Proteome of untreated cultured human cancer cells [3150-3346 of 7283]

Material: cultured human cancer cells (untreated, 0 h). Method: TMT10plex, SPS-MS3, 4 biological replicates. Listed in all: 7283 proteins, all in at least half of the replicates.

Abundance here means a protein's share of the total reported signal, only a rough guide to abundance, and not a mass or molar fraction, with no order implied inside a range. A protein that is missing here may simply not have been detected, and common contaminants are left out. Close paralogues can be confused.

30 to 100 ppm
• ACSL1, Long-chain-fatty-acid--CoA ligase 1 [P33121]
• ACTL6A, Actin-like protein 6A [O96019]
• ADISSP, Adipose-secreted signaling protein [Q9GZN8]
• ADPGK, ADP-dependent glucokinase [Q9BRR6]
• AGRN, Agrin [O00468]
• AKAP1, A-kinase anchor protein 1, mitochondrial [Q92667]
• AKAP10, A-kinase anchor protein 10, mitochondrial [O43572]
• ALDH5A1, Succinate-semialdehyde dehydrogenase, mitochondrial [P51649]
• AMIGO2, Amphoterin-induced protein 2 [Q86SJ2]
• APIP, Methylthioribulose-1-phosphate dehydratase [Q96GX9]
• ARFGEF1, Brefeldin A-inhibited guanine nucleotide-exchange protein 1 [Q9Y6D6]
• ARL2, ADP-ribosylation factor-like protein 2 [P36404]
• ARMCX5, Armadillo repeat-containing X-linked protein 5 [Q6P1M9]
• ARPC1B, Actin-related protein 2/3 complex subunit 1B [O15143]
• ASAH1, Acid ceramidase [Q13510]
• ATG16L1, Autophagy-related protein 16-1 [Q676U5]
• ATM, Serine-protein kinase ATM [Q13315]
• ATP5F1D, ATP synthase F(1) complex subunit delta, mitochondrial [P30049]
• ATP6V0A1, V-type proton ATPase 116 kDa subunit a 1 [Q93050]
• BAG4, BAG family molecular chaperone regulator 4 [O95429]
• BAG5, BAG family molecular chaperone regulator 5 [Q9UL15]
• BCAT2, Branched-chain-amino-acid aminotransferase, mitochondrial [O15382]
• BOLA3, BolA-like protein 3 [Q53S33]
• BRMS1L, Breast cancer metastasis-suppressor 1-like protein [Q5PSV4]
• BUB1, Mitotic checkpoint serine/threonine-protein kinase BUB1 [O43683]
• C1orf50, Uncharacterized protein C1orf50 [Q9BV19]
• CAAP1, Caspase activity and apoptosis inhibitor 1 [Q9H8G2]
• CALCOCO1, Calcium-binding and coiled-coil domain-containing protein 1 [Q9P1Z2]
• CC2D1A, Coiled-coil and C2 domain-containing protein 1A [Q6P1N0]
• CCDC117, Coiled-coil domain-containing protein 117 [Q8IWD4]
• CCDC168, Leucine-rich repeat transmembrane protein CCDC168 [Q8NDH2]
• CCNB2, G2/mitotic-specific cyclin-B2 [O95067]
• CDCA8, Borealin [Q53HL2]
• CDK12, Cyclin-dependent kinase 12 [Q9NYV4]
• CDK16, Cyclin-dependent kinase 16 [Q00536]
• CDK5RAP3, CDK5 regulatory subunit-associated protein 3 [Q96JB5]
• CDKN2AIPNL, CDKN2AIP N-terminal-like protein [Q96HQ2]
• CEP250, Centrosome-associated protein CEP250 [Q9BV73]
• CFAP97, Cilia- and flagella-associated protein 97 [Q9P2B7]
• CFDP1, Craniofacial development protein 1 [Q9UEE9]
• CLASRP, CLK4-associating serine/arginine rich protein [Q8N2M8]
• CMTR1, Cap-specific mRNA (nucleoside-2'-O-)-methyltransferase 1 [Q8N1G2]
• COG2, Conserved oligomeric Golgi complex subunit 2 [Q14746]
• COIL, Coilin [P38432]
• CUTA, Protein CutA [O60888]
• CYP1B1, Cytochrome P450 1B1 [Q16678]
• CZIB, CXXC motif containing zinc binding protein [Q9NWV4]
• DCAF6, DDB1- and CUL4-associated factor 6 [Q58WW2]
• DCTD, Deoxycytidylate deaminase [P32321]
• DGKA, Diacylglycerol kinase alpha [P23743]
• DGLUCY, D-glutamate cyclase, mitochondrial [Q7Z3D6]
• DNPEP, Aspartyl aminopeptidase [Q9ULA0]
• EEF2K, Eukaryotic elongation factor 2 kinase [O00418]
• ELAC1, Zinc phosphodiesterase ELAC protein 1 [Q9H777]
• ESPNL, Espin-like protein [Q6ZVH7]
• ETFDH, Electron transfer flavoprotein-ubiquinone oxidoreductase, mitochondrial [Q16134]
• EXD2, Exonuclease 3'-5' domain-containing protein 2 [Q9NVH0]
• EXOC6, Exocyst complex component 6 [Q8TAG9]
• EXOSC1, Exosome complex component CSL4 [Q9Y3B2]
• FAHD1, Oxaloacetate tautomerase FAHD1, mitochondrial [Q6P587]
• FAM114A1, Protein NOXP20 [Q8IWE2]
• FAM13A, Protein FAM13A [O94988]
• FER1L5, Fer-1-like protein 5 [A0AVI2]
• FMNL2, Formin-like protein 2 [Q96PY5]
• GALK2, N-acetylgalactosamine kinase [Q01415]
• GCC1, GRIP and coiled-coil domain-containing protein 1 [Q96CN9]
• GLDC, Glycine dehydrogenase (decarboxylating), mitochondrial [P23378]
• GLMN, Glomulin [Q92990]
• GLRX2, Glutaredoxin-2, mitochondrial [Q9NS18]
• GPD1L, Glycerol-3-phosphate dehydrogenase 1-like protein [Q8N335]
• GRPEL2, GrpE protein homolog 2, mitochondrial [Q8TAA5]
• GSE1, Genetic suppressor element 1 [Q14687]
• GTF3C3, General transcription factor 3C polypeptide 3 [Q9Y5Q9]
• HDDC2, 5'-deoxynucleotidase HDDC2 [Q7Z4H3]
• HMGXB4, HMG domain-containing protein 4 [Q9UGU5]
• HMMR, Hyaluronan mediated motility receptor [O75330]
• HRC, Sarcoplasmic reticulum histidine-rich calcium-binding protein [P23327]
• INTS5, Integrator complex subunit 5 [Q6P9B9]
• IRF3, Interferon regulatory factor 3 [Q14653]
• KIF7, Kinesin-like protein KIF7 [Q2M1P5]
• KLF16, Krueppel-like factor 16 [Q9BXK1]
• KLHDC4, Kelch domain-containing protein 4 [Q8TBB5]
• LRWD1, Leucine-rich repeat and WD repeat-containing protein 1 [Q9UFC0]
• LSM7, U6 snRNA-associated Sm-like protein LSm7 [Q9UK45]
• MAGI1, Membrane-associated guanylate kinase, WW and PDZ domain-containing protein 1 [Q96QZ7]
• MAN2B1, Lysosomal alpha-mannosidase [O00754]
• MAP2K7, Dual specificity mitogen-activated protein kinase kinase 7 [O14733]
• MAP7D2, MAP7 domain-containing protein 2 [Q96T17]
• MCAT, Malonyl-CoA-acyl carrier protein transacylase, mitochondrial [Q8IVS2]
• MEAF6, Chromatin modification-related protein MEAF6 [Q9HAF1]
• MIB1, E3 ubiquitin-protein ligase MIB1 [Q86YT6]
• MICAL3, [F-actin]-monooxygenase MICAL3 [Q7RTP6]
• MICOS13, MICOS complex subunit MIC13 [Q5XKP0]
• MICU1, Calcium uptake protein 1, mitochondrial [Q9BPX6]
• MIEF1, Mitochondrial dynamics protein MIEF1 [Q9NQG6]
• MLEC, Malectin [Q14165]
• MRPL14, Large ribosomal subunit protein uL14m [Q6P1L8]
• MRPS12, Small ribosomal subunit protein uS12m [O15235]
• MRPS2, Small ribosomal subunit protein uS2m [Q9Y399]
• MRPS34, Small ribosomal subunit protein mS34 [P82930]
• MSI2, RNA-binding protein Musashi homolog 2 [Q96DH6]
• MTF2, Metal-response element-binding transcription factor 2 [Q9Y483]
• MTMR12, Myotubularin-related protein 12 [Q9C0I1]
• NCBP2, Nuclear cap-binding protein subunit 2 [P52298]
• NDUFB7, NADH dehydrogenase [ubiquinone] 1 beta subcomplex subunit 7 [P17568]
• NDUFS8, NADH dehydrogenase [ubiquinone] iron-sulfur protein 8, mitochondrial [O00217]
• NEDD4L, E3 ubiquitin-protein ligase NEDD4-like [Q96PU5]
• NEURL4, Neuralized-like protein 4 [Q96JN8]
• NKIRAS2, NF-kappa-B inhibitor-interacting Ras-like protein 2 [Q9NYR9]
• NOM1, Nucleolar MIF4G domain-containing protein 1 [Q5C9Z4]
• NOTCH2, Neurogenic locus notch homolog protein 2 [Q04721]
• NPTN, Neuroplastin [Q9Y639]
• NSDHL, Sterol-4-alpha-carboxylate 3-dehydrogenase, decarboxylating [Q15738]
• NSRP1, Nuclear speckle splicing regulatory protein 1 [Q9H0G5]
• NUSAP1, Nucleolar and spindle-associated protein 1 [Q9BXS6]
• OGA, Protein O-GlcNAcase [O60502]
• P3H3, Prolyl 3-hydroxylase 3 [Q8IVL6]
• PARG, Poly(ADP-ribose) glycohydrolase [Q86W56]
• PARN, Poly(A)-specific ribonuclease PARN [O95453]
• PARP2, Poly [ADP-ribose] polymerase 2 [Q9UGN5]
• PAXBP1, PAX3- and PAX7-binding protein 1 [Q9Y5B6]
• PCYT2, Ethanolamine-phosphate cytidylyltransferase [Q99447]
• PDCL, Phosducin-like protein [Q13371]
• PER1, Period circadian protein homolog 1 [O15534]
• PGGT1B, Geranylgeranyl transferase type-1 subunit beta [P53609]
• PHC1, Polyhomeotic-like protein 1 [P78364]
• PI4KB, Phosphatidylinositol 4-kinase beta [Q9UBF8]
• PIH1D1, PIH1 domain-containing protein 1 [Q9NWS0]
• PIK3R2, Phosphatidylinositol 3-kinase regulatory subunit beta [O00459]
• PIN1, Peptidyl-prolyl cis-trans isomerase NIMA-interacting 1 [Q13526]
• PIP5K1A, Phosphatidylinositol-4-phosphate 5-kinase type 1 alpha [A6PW57]
• PKP4, Plakophilin-4 [Q99569]
• PLEKHA5, Pleckstrin homology domain-containing family A member 5 [Q9HAU0]
• PLOD3, Multifunctional procollagen lysine hydroxylase and glycosyltransferase LH3 [O60568]
• POGK, Pogo transposable element with KRAB domain [Q9P215]
• POLDIP2, Polymerase delta-interacting protein 2 [Q9Y2S7]
• POLR2M, DNA-directed RNA polymerase II subunit GRINL1A [P0CAP2]
• PRKACA, cAMP-dependent protein kinase catalytic subunit alpha [P17612]
• PRKRIP1, PRKR-interacting protein 1 [Q9H875]
• PRR14, Proline-rich protein 14 [Q9BWN1]
• PTPN2, Tyrosine-protein phosphatase non-receptor type 2 [P17706]
• PTS, 6-pyruvoyl tetrahydrobiopterin synthase [Q03393]
• PYGM, Glycogen phosphorylase, muscle form [P11217]
• QSOX2, Sulfhydryl oxidase 2 [Q6ZRP7]
• RAB35, Ras-related protein Rab-35 [Q15286]
• RABL3, Rab-like protein 3 [Q5HYI8]
• RB1CC1, RB1-inducible coiled-coil protein 1 [Q8TDY2]
• RBBP9, Serine hydrolase RBBP9 [O75884]
• RBMS1, RNA-binding motif, single-stranded-interacting protein 1 [P29558]
• RCOR2, REST corepressor 2 [Q8IZ40]
• REEP3, Receptor expression-enhancing protein 3 [Q6NUK4]
• RHOC, Rho-related GTP-binding protein RhoC [P08134]
• RNGTT, mRNA-capping enzyme [O60942]
• RPUSD4, Pseudouridylate synthase RPUSD4, mitochondrial [Q96CM3]
• SCAMP3, Secretory carrier-associated membrane protein 3 [O14828]
• SEC11C, Signal peptidase complex catalytic subunit SEC11C [Q9BY50]
• SKP2, S-phase kinase-associated protein 2 [Q13309]
• SLAIN2, SLAIN motif-containing protein 2 [Q9P270]
• SLC12A2, Solute carrier family 12 member 2 [P55011]
• SLC7A5, Large neutral amino acids transporter small subunit 1 [Q01650]
• SMARCAD1, SWI/SNF-related matrix-associated actin-dependent regulator of chromatin subfamily A containing DEAD/H box 1 [Q9H4L7]
• SMARCD2, SWI/SNF-related matrix-associated actin-dependent regulator of chromatin subfamily D member 2 [Q92925]
• SMG1, Serine/threonine-protein kinase SMG1 [Q96Q15]
• SNIP1, Smad nuclear-interacting protein 1 [Q8TAD8]
• SNX16, Sorting nexin-16 [P57768]
• SPC24, Kinetochore protein Spc24 [Q8NBT2]
• SPOUT1, 28S rRNA (uridine-N(3))-methyltransferase [Q5T280]
• STAT5B/STAT5A, Signal transducer and activator of transcription 5B [P51692]
• STK39, STE20/SPS1-related proline-alanine-rich protein kinase [Q9UEW8]
• STRN, Striatin [O43815]
• SYNJ2BP, Synaptojanin-2-binding protein [P57105]
• TADA2B, Transcriptional adapter 2-beta [Q86TJ2]
• TARBP2, RISC-loading complex subunit TARBP2 [Q15633]
• TBC1D5, TBC1 domain family member 5 [Q92609]
• TCF3, Transcription factor E2-alpha [P15923]
• TERF2, Telomeric repeat-binding factor 2 [Q15554]
• TFCP2, Alpha-globin transcription factor CP2 [Q12800]
• TIMM23/TIMM23B, Mitochondrial import inner membrane translocase subunit Tim23 [O14925]
• TMEM209, Transmembrane protein 209 [Q96SK2]
• TMEM263, Transmembrane protein 263 [Q8WUH6]
• TNRC6C, Trinucleotide repeat-containing gene 6C protein [Q9HCJ0]
• TOP3A, DNA topoisomerase 3-alpha [Q13472]
• TRPS1, Zinc finger transcription factor Trps1 [Q9UHF7]
• TSC1, Hamartin [Q92574]
• TSSC4, U5 small nuclear ribonucleoprotein TSSC4 [Q9Y5U2]
• TTC19, Tetratricopeptide repeat protein 19, mitochondrial [Q6DKK2]
• TUBGCP3, Gamma-tubulin complex component 3 [Q96CW5]
• UBA5, Ubiquitin-like modifier-activating enzyme 5 [Q9GZZ9]
• URI1, Unconventional prefoldin RPB5 interactor 1 [O94763]
• VPS13C, Intermembrane lipid transfer protein VPS13C [Q709C8]
• VPS37A, Vacuolar protein sorting-associated protein 37A [Q8NEZ2]
• WIPF2, WAS/WASL-interacting protein family member 2 [Q8TF74]
• XPNPEP3, Xaa-Pro aminopeptidase 3 [Q9NQH7]
• ZBTB8OS, Protein archease [Q8IWT0]
• ZFYVE16, Zinc finger FYVE domain-containing protein 16 [Q7Z3T8]
• ZNF236, Zinc finger protein 236 [Q9UL36]
• ZZZ3, ZZ-type zinc finger-containing protein 3 [Q8IYH5]